Haloferax volcanii rps13 – 30S ribosomal protein S13

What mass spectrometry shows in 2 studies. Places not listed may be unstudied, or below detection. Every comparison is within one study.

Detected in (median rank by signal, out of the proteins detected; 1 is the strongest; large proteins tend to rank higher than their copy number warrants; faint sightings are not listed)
  cultured cells [no. 920 of 2200 (1 study)]

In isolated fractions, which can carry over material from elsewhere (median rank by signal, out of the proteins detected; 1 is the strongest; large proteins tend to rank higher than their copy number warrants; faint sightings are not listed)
  cultured cells, membranes [no. 12 of 2200 (1 study)]
  cultured cells, soluble fraction [no. 21 of 2200 (1 study)]